# NLE1 (Notchless protein homolog 1), Gallus gallus

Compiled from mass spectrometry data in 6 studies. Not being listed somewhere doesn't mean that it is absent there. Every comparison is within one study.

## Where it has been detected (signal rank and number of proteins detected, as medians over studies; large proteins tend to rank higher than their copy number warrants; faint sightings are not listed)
• DT40 cells [#1600 of 5100 (2 studies, 1300 to 1900)]
• midbrain [#2600 of 5800 (1 study)]
• chondrogenic micromass culture [#2600 of 5900 (1 study)]
• bursa of Fabricius (Gallus gallus with Reticuloendotheliosis virus) [#3000 of 5600 (1 study)]
• liver [#3500 of 5300 (1 study)]

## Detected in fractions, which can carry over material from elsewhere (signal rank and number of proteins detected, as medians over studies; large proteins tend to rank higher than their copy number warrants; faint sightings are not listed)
• DT40 cells, chromatin [#490 of 4200 (1 study)]